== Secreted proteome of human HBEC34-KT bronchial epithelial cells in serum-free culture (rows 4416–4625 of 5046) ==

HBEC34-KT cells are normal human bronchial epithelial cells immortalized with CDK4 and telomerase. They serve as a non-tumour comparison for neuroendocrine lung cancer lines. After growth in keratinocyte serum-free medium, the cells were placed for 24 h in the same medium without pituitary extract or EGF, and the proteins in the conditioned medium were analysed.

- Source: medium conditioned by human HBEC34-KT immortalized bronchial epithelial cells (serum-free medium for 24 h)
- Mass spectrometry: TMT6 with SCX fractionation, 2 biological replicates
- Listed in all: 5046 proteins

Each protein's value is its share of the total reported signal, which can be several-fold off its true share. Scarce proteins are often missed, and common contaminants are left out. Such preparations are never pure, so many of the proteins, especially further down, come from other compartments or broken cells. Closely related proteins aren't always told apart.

rank	gene	accession	amount (ppm)	found in	annotated in
4416	MOSPD2	Q8NHP6	12	1/2	endoplasmic reticulum
4417	USP3	Q9Y6I4	12	1/2	nucleus and cytoplasm
4418	DUS2	Q9NX74	12	2/2	cytoplasm and endoplasmic reticulum
4419	MXRA8	Q9BRK3	12	1/2	cell membrane and cell junction
4420	RTN4RL2	Q86UN3	12	1/2	cell membrane and membrane raft
4421	INTS7	Q9NVH2	12	1/2	nucleus and chromosome
4422	INTS9	Q9NV88	12	2/2	nucleus and cytoplasm
4423	TATDN3	Q17R31	12	1/2	nucleus
4424	NCOA6	Q14686	12	1/2	nucleus
4425	NCOA2	Q15596	12	2/2	nucleus
4426	AGAP1	Q9UPQ3	12	1/2	cytoplasm
4427	TMEM209	Q96SK2	12	2/2	membrane and nucleus
4428	CHRAC1	Q9NRG0	12	2/2	nucleus
4429	UQCRB	P14927	12	2/2	mitochondrion
4430	MAGEC1	O60732	12	2/2	cytoplasm
4431	TGFBRAP1	Q8WUH2	12	2/2	cytoplasm and early endosome
4432	JMJD6	Q6NYC1	12	2/2	nucleus and nucleoplasm
4433	GSTT2	P0CG29	12	1/2	cytoplasm and cytosol
4434	TSPAN6	O43657	12	1/2	membrane
4435	FADS2	O95864	12	2/2	endoplasmic reticulum
4436	FAM118B	Q9BPY3	12	2/2	nucleus and cajal body
4437	NBAS	A2RRP1	12	2/2	cytoplasm and endoplasmic reticulum
4438	MNX1	P50219	12	1/2	nucleus
4439	AVL9	Q8NBF6	12	2/2	recycling endosome and membrane
4440	POLR3E	Q9NVU0	12	2/2	nucleus
4441	ERI1	Q8IV48	12	1/2	cytoplasm and nucleus
4442	AP3M1	Q9Y2T2	12	2/2	Golgi and cytoplasmic vesicle membrane
4443	UBE2B	P63146	12	2/2	cell membrane and nucleus
4444	KCMF1	Q9P0J7	12	2/2	cytoplasm and late endosome
4445	RARS2	Q5T160	12	2/2	mitochondrion
4446	PARP2	Q9UGN5	12	2/2	nucleus and chromosome
4447	SAAL1	Q96ER3	12	2/2	nucleus
4448	DDX47	Q9H0S4	12	2/2	nucleus and nucleolus
4449	NDE1	Q9NXR1	12	2/2	cytoplasm and cytoskeleton
4450	PARD6G	Q9BYG4	12	1/2	cytoplasm and cell membrane
4451	TMOD1	P28289	12	1/2	cytoplasm and cytoskeleton
4452	RAB27A	P51159	12	1/2	membrane and melanosome
4453	RNPS1	Q15287	12	2/2	nucleus and cytoplasm
4454	TNS3	Q68CZ2	11	1/2	cell junction and focal adhesion
4455	LSM12	Q3MHD2	11	2/2	cytoplasm
4456	MRPL32	Q9BYC8	11	1/2	mitochondrion
4457	LYN	P07948	11	1/2	cell membrane and nucleus
4458	SEC61B	P60468	11	2/2	endoplasmic reticulum
4459	TMEM33	P57088	11	2/2	endoplasmic reticulum and melanosome
4460	CP	P00450	11	1/2	secreted
4461	RETREG3	Q86VR2	11	2/2	endoplasmic reticulum
4462	TRAPPC12	Q8WVT3	11	1/2	endoplasmic reticulum and nucleus
4463	NQO1	P15559	11	1/2	cytoplasm and cytosol
4464	SIPA1L2	Q9P2F8	11	1/2	
4465	MMAB	Q96EY8	11	2/2	mitochondrion
4466	LTV1	Q96GA3	11	2/2	cytoplasm
4467	CADPS2	Q86UW7	11	1/2	cytoplasmic vesicle membrane and synapse
4468	AAGAB	Q6PD74	11	1/2	cytoplasm and cytosol
4469	ADSS1	Q8N142	11	2/2	cytoplasm
4470	NABP2	Q9BQ15	11	2/2	nucleus
4471	ERCC3	P19447	11	2/2	nucleus
4472	GLRX5	Q86SX6	11	2/2	mitochondrion
4473	NT5DC2	Q9H857	11	2/2	cytoplasm
4474	ZC3H7A	Q8IWR0	11	2/2	nucleus
4475	GID4	Q8IVV7	11	2/2	
4476	DCAKD	Q8WVC6	11	2/2	
4477	NFATC1	O95644	11	2/2	cytoplasm and nucleus
4478	MPP1	Q00013	11	2/2	cell membrane and cell projection
4479	TENM1	Q9UKZ4	11	1/2	cell membrane and nucleus
4480	ARHGAP18	Q8N392	11	1/2	cytoplasm
4481	NMRAL1	Q9HBL8	11	1/2	cytoplasm and perinuclear region
4482	WDR4	P57081	11	2/2	nucleus and chromosome
4483	SBF1	O95248	11	2/2	cytoplasm and perinuclear region
4484	HS2ST1	Q7LGA3	11	2/2	Golgi
4485	DLL3	Q9NYJ7	11	2/2	membrane
4486	TRAPPC10	P48553	11	2/2	Golgi
4487	RNF7	Q9UBF6	11	2/2	cytoplasm and nucleus
4488	IFT27	Q9BW83	11	1/2	cell projection and cilium
4489	PPP1R14B	Q96C90	11	2/2	cytoplasm
4490	APOOL	Q6UXV4	11	2/2	mitochondrion
4491	KLRG2	A4D1S0	11	1/2	membrane
4492	MRPS11	P82912	11	2/2	mitochondrion
4493	MYO19	Q96H55	11	2/2	mitochondrion and cytoplasm
4494	RCCD1	A6NED2	11	2/2	chromosome
4495	XKR7	Q5GH72	11	2/2	cell membrane
4496	PDRG1	Q9NUG6	11	1/2	cytoplasm
4497	WASF1	Q92558	11	1/2	cytoplasm and cytoskeleton
4498	CRISPLD1	Q9H336	11	1/2	secreted
4499	MIEF1	Q9NQG6	11	2/2	mitochondrion
4500	SSTR2	P30874	11	1/2	cell membrane and cytoplasm
4501	GNB1L	Q9BYB4	11	2/2	cytoplasm and nucleus
4502	MPP7	Q5T2T1	11	2/2	membrane and lateral cell membrane
4503	RBP7	Q96R05	11	1/2	cytoplasm
4504	OTUD4	Q01804	11	1/2	cytoplasm and nucleus
4505	COBLL1	Q53SF7	11	1/2	
4506	CUTC	Q9NTM9	11	2/2	cytoplasm and nucleus
4507	TCEAL3	Q969E4	11	1/2	nucleus
4508	IPO11	Q9UI26	11	2/2	cytoplasm and nucleus
4509	CILP	O75339	11	1/2	secreted and extracellular space
4510	RRP8	O43159	11	1/2	nucleus and nucleolus
4511	PDLIM3	Q53GG5	11	2/2	cytoplasm and myofibril
4512	GTF3C3	Q9Y5Q9	11	2/2	nucleus
4513	CEP131	Q9UPN4	11	2/2	cytoplasm and cytoskeleton
4514	PEX14	O75381	11	2/2	peroxisome
4515	ACBD6	Q9BR61	11	1/2	cytoplasm and nucleus
4516	YTHDC2	Q9H6S0	11	2/2	cytoplasm and perinuclear region
4517	TAF7	Q15545	11	2/2	nucleus
4518	DNAJC19	Q96DA6	11	2/2	mitochondrion
4519	ARID4B	Q4LE39	11	2/2	nucleus and cytoplasm
4520	IFT140	Q96RY7	11	1/2	cytoplasm and cytoskeleton
4521	CRYM	Q14894	11	1/2	cytoplasm
4522	RB1CC1	Q8TDY2	11	1/2	nucleus and cytoplasm
4523	NHS	Q6T4R5	11	2/2	apical cell membrane and cell projection
4524	RNF113A	O15541	11	2/2	nucleus
4525	MANEA	Q5SRI9	11	1/2	Golgi
4526	PDPK1	O15530	11	2/2	cytoplasm and nucleus
4527	CASP6	P55212	11	1/2	cytoplasm and nucleus
4528	THSD7A	Q9UPZ6	11	2/2	cell membrane and cell projection
4529	FOLR1	P15328	11	1/2	cell membrane and apical cell membrane
4530	TAF6L	Q9Y6J9	11	2/2	nucleus
4531	OSBPL11	Q9BXB4	11	2/2	late endosome membrane and Golgi
4532	CHTF18	Q8WVB6	11	2/2	nucleus
4533	GKAP1	Q5VSY0	11	2/2	Golgi
4534	CLIC6	Q96NY7	11	1/2	cytoplasm and cell membrane
4535	TUSC3	Q13454	11	2/2	endoplasmic reticulum
4536	GLIPR2	Q9H4G4	11	2/2	Golgi
4537	FXYD6	Q9H0Q3	10	2/2	cell membrane
4538	CENPC	Q03188	10	1/2	nucleus and chromosome
4539	FYCO1	Q9BQS8	10	1/2	cytoplasmic vesicle and autophagosome
4540	NDUFB11	Q9NX14	10	2/2	mitochondrion
4541	FAM133B	Q5BKY9	10	2/2	
4542	MED29	Q9NX70	10	2/2	nucleus
4543	VMA12	Q8N511	10	2/2	cytoplasmic vesicle and copi-coated vesicle membrane
4544	MIS18A	Q9NYP9	10	2/2	nucleus and chromosome
4545	ERAL1	O75616	10	2/2	mitochondrion
4546	MKRN2	Q9H000	10	2/2	cytoplasm and nucleus
4547	TNPO2	O14787	10	1/2	cytoplasm and nucleus
4548	CHM	P24386	10	1/2	cytoplasm and cytosol
4549	RAB4A	P20338	10	1/2	membrane and cytoplasm
4550	OAS3	Q9Y6K5	10	1/2	cytoplasm and nucleus
4551	CYLD	Q9NQC7	10	1/2	cytoplasm and perinuclear region
4552	HIKESHI	Q53FT3	10	2/2	cytoplasm and cytosol
4553	STX17	P56962	10	1/2	endoplasmic reticulum and smooth endoplasmic reticulum membrane
4554	ATE1	O95260	10	2/2	nucleus and cytoplasm
4555	SFXN4	Q6P4A7	10	1/2	mitochondrion
4556	CALCOCO1	Q9P1Z2	10	2/2	cytoplasm and nucleus
4557	TGFB3	P10600	10	1/2	secreted and extracellular space
4558	CD81	P60033	10	2/2	cell membrane and basolateral cell membrane
4559	PTPN2	P17706	10	1/2	endoplasmic reticulum and nucleus
4560	SLC27A3	Q5K4L6	10	2/2	mitochondrion
4561	CDK5RAP3	Q96JB5	10	2/2	endoplasmic reticulum and cytoplasm
4562	NSMAF	Q92636	10	1/2	
4563	CEACAM5	P06731	10	1/2	cell membrane and apical cell membrane
4564	EIF1AD	Q8N9N8	10	2/2	nucleus
4565	PRKD1	Q15139	10	2/2	cytoplasm and cell membrane
4566	EPHA8	P29322	10	2/2	cell membrane and cell projection
4567	MAPK7	Q13164	10	1/2	cytoplasm and nucleus
4568	DSCAML1	Q8TD84	10	1/2	cell membrane and synapse
4569	FLYWCH2	Q96CP2	10	2/2	
4570	DHX57	Q6P158	10	2/2	
4571	ARL6IP4	Q66PJ3	10	2/2	nucleus and nucleolus
4572	STEAP3	Q658P3	9.9	1/2	endosome membrane
4573	EVC2	Q86UK5	9.9	2/2	cell membrane and cytoplasm
4574	GTF2E1	P29083	9.9	2/2	nucleus
4575	TSPAN7	P41732	9.9	2/2	membrane
4576	SNAP29	O95721	9.8	2/2	cytoplasm and Golgi
4577	MT-CO2	P00403	9.8	2/2	mitochondrion
4578	PODXL	O00592	9.8	2/2	apical cell membrane and cell projection
4579	RNGTT	O60942	9.8	2/2	nucleus
4580	GPN1	Q9HCN4	9.7	2/2	cytoplasm and nucleus
4581	SNRPE	P62304	9.7	2/2	cytoplasm and cytosol
4582	MRPS26	Q9BYN8	9.7	1/2	mitochondrion
4583	CASP2	P42575	9.7	1/2	
4584	SYT4	Q9H2B2	9.7	1/2	cytoplasmic vesicle and secretory vesicle
4585	TCF4	P15884	9.7	2/2	nucleus
4586	MRM1	Q6IN84	9.7	2/2	mitochondrion
4587	SCAPER	Q9BY12	9.7	2/2	endoplasmic reticulum and nucleus
4588	TRIM47	Q96LD4	9.7	2/2	cytoplasm and nucleus
4589	DDHD1	Q8NEL9	9.6	2/2	cytoplasm
4590	PI4K2A	Q9BTU6	9.5	1/2	Golgi and membrane raft
4591	PEX5L	Q8IYB4	9.5	2/2	cytoplasm and membrane
4592	TRRAP	Q9Y4A5	9.5	2/2	nucleus
4593	MOB3A	Q96BX8	9.5	1/2	
4594	NRF1	Q16656	9.5	2/2	nucleus
4595	RSPRY1	Q96DX4	9.5	2/2	secreted
4596	REPIN1	Q9BWE0	9.5	2/2	nucleus and cytoplasm
4597	LARS2	Q15031	9.5	2/2	mitochondrion
4598	OSBPL3	Q9H4L5	9.5	2/2	endoplasmic reticulum and cytoplasm
4599	CLVS2	Q5SYC1	9.5	1/2	Golgi and cytoplasmic vesicle
4600	RDH14	Q9HBH5	9.5	2/2	
4601	ZNRF2	Q8NHG8	9.4	1/2	endosome membrane and lysosome
4602	RAB5IF	Q9BUV8	9.4	2/2	endoplasmic reticulum and mitochondrion
4603	SRR	Q9GZT4	9.4	2/2	
4604	MAF1	Q9H063	9.4	2/2	nucleus and cytoplasm
4605	MRPS28	Q9Y2Q9	9.4	2/2	mitochondrion
4606	LRFN1	Q9P244	9.4	1/2	membrane and synapse
4607	UBE2F	Q969M7	9.4	2/2	
4608	FASTKD5	Q7L8L6	9.4	2/2	mitochondrion
4609	CNTNAP3B	Q96NU0	9.4	2/2	membrane
4610	VTI1B	Q9UEU0	9.4	1/2	early endosome membrane and late endosome membrane
4611	EMC6	Q9BV81	9.4	1/2	endoplasmic reticulum
4612	HOXB5	P09067	9.4	1/2	nucleus
4613	PPOX	P50336	9.3	2/2	mitochondrion
4614	OSBPL2	Q9H1P3	9.3	1/2	cytoplasm and cytosol
4615	CDIP1	Q9H305	9.2	2/2	late endosome membrane and lysosome
4616	ABCB6	Q9NP58	9.2	2/2	cell membrane and mitochondrion
4617	KATNA1	O75449	9.2	2/2	cytoplasm and midbody
4618	LIMD1	Q9UGP4	9.2	1/2	cytoplasm and nucleus
4619	MED23	Q9ULK4	9.2	2/2	nucleus
4620	RBMX2	Q9Y388	9.2	2/2	nucleus
4621	GCA	P28676	9.2	1/2	cytoplasm and cytoplasmic granule membrane
4622	THAP4	Q8WY91	9.1	1/2	cytoplasm and nucleus
4623	PTPRA	P18433	9.1	1/2	cell membrane and cell junction
4624	C8orf82	Q6P1X6	9.1	2/2	
4625	NAA20	P61599	9.1	2/2	cytoplasm and nucleus